**Photosynthetic NDH subunit of subcomplex B 4, chloroplastic (PNSB4), Arabidopsis thaliana [Q8RXS1]**

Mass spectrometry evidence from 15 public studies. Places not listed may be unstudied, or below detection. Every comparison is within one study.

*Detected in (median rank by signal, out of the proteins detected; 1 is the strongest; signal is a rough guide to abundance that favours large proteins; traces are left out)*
shoot; rank 1400 of 4400 (3 studies, 1100 to 1800)
whole plant; rank 1700 of 4600 (3 studies, 1300 to 1800)
leaf; rank 1600 of 3200 (3 studies, 920 to 1600)
seedling; rank 2900 of 4500 (2 studies, 1900 to 3800)

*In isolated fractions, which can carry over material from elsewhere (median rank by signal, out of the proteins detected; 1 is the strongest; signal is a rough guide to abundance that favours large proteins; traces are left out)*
shoot, thylakoids; rank 190 of 2600 (1 study)
leaf, thylakoid membranes; rank 250 of 1600 (2 studies, 170 to 340)

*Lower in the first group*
ciaf1-1 mutant vs wild type Col-0 — leaves of mature rosette of Arabidopsis thaliana — 1.3-fold (n=2)
gun1-101 clpc1 double mutant (20 days) vs wild type (11 days) — seedlings of Arabidopsis thaliana Col-0 — 10-fold (n=3)
proUBQ10::sfGFP-MfnG (OMY-producing) vs wild type — shoots of 14-day-old Arabidopsis thaliana seedlings grown on MS Gelzan plates — 2.3-fold (n=3)